**eno (Enolase) in Bordetella pertussis [Q7VW79]**

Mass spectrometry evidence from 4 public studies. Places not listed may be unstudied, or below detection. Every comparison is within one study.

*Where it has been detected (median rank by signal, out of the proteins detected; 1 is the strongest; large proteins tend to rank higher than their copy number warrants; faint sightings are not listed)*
* cultured cells; no. 84 of 1500 (4 studies, 21 to 120)

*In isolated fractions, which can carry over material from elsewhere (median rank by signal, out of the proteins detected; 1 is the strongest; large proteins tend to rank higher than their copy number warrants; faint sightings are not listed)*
* cultured cells, culture medium; no. 79 of 710 (1 study)

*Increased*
* 50 mM MgSO4 modulating conditions vs non-modulating conditions, in wild type — Bordetella pertussis Tohama I cells grown in Stainer-Scholte medium — 2.5-fold (n=5)